== Epicatechin ==

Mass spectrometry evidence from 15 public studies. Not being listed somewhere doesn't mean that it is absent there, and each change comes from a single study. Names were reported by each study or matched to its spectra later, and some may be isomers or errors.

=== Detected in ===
dark tea (Camellia sinensis): 1 study
fermented tea (Camellia sinensis with Eurotium cristatum): 1 study
edible part (Fragaria x ananassa): 1 study
fruit (Fragaria x ananassa): 1 study
jejunum lumen (Homo sapiens): 1 study
saliva (Homo sapiens): 1 study
feces (Homo sapiens): 1 study
intestinal lumen (Homo sapiens): 1 study
stool (Homo sapiens): 1 study
seed (Lens culinaris): 1 study
edible part (Malus domestica): 1 study
fruit (Malus domestica): 1 study
old leaf (Malus domestica): 1 study
young leaf (Malus domestica): 1 study
old leaf (Malus domestica x Pyrus communis): 1 study
young leaf (Malus domestica x Pyrus communis): 1 study
blood serum (Mus musculus): 1 study
fruit (Phoenix dactylifera): 1 study
edible part (Prunus persica): 1 study
edible part (Pyrus communis): 1 study
old leaf (Pyrus communis): 1 study
young leaf (Pyrus communis): 1 study
fruit (Rubus idaeus): 1 study
seed (Vigna unguiculata): 1 study
feces (microbial community with Homo sapiens): 1 study
strawberry jam (food metagenome): 1 study

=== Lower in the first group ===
germinated 24 h (30 °C, 6 h light, 110% water) vs soaked 5 h [seeds of cowpea (Vigna unguiculata)]: 5.8× (n=3)
35 °C vs 25 °C germination, both dark and 80% water [seeds of cowpea (Vigna unguiculata)]: 2.9× (n=3)

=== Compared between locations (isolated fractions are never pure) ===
young leaf vs old leaf [Malus domestica]: 2.5× lower (n=3)
young leaf vs old leaf [Pyrus communis]: 1.7× lower (n=3)
young leaf vs old leaf [Malus domestica x Pyrus communis]: 2.6× lower (n=3)